== SAOUHSC_00604 (FMN-dependent NADPH-azoreductase) in Staphylococcus aureus [Q2G0G5] ==

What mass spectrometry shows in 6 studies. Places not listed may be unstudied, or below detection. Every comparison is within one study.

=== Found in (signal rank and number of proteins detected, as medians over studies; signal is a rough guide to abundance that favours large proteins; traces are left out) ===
cultured cells [#930 of 1600 (4 studies, 710 to 1100)]

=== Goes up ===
monensin-resistant mutant 1 vs susceptible parent strain — Staphylococcus aureus USA300 JE2 strains grown in Mueller-Hinton broth — 1.5× (n=2)
3.13 µM I16 vs DMSO, exponential phase — Staphylococcus aureus NCTC 8325 cultures in exponential growth phase — 1.6× (n=3)
3.13 µM I16 vs DMSO, stationary phase — Staphylococcus aureus NCTC 8325 cultures in stationary growth phase — 1.6× (n=3)

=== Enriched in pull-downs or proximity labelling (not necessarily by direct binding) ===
iBynePOX probe pull-down vs DMSO control pull-down — streptavidin pull-downs of desthiobiotin-clicked proteins from Staphylococcus aureus NCTC 8325 cells — 3× (n=3)